# Arabidopsis thaliana LSM1B, Sm-like protein LSM1B [Q8LFL8]

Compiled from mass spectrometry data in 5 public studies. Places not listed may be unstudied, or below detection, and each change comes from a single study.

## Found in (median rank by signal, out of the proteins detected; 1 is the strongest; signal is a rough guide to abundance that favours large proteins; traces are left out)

root	rank 3400 of 7100 (2 studies, 2400 to 4300)

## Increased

pNHP2 line vs wild type, in leaves of 28-day-old Arabidopsis thaliana plants: quantified only in pNHP2 (n=3)
ctu2 mutant vs wild type, in roots of 15-day-old Arabidopsis thaliana seedlings: 1.7× (n=6)
nitrogen starvation vs control with nitrogen, in atg7 knockout, in Arabidopsis thaliana plants: 1.7× (n=4)
nitrogen starvation vs control with nitrogen, in atg8 nine-gene mutant, in Arabidopsis thaliana plants: 1.8× (n=4)

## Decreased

carbon starvation vs control with carbon, in Arabidopsis thaliana Col-0 plants: 2× (n=4)
carbon starvation vs control with carbon, in atg8 nine-gene mutant, in Arabidopsis thaliana plants: 2× (n=4)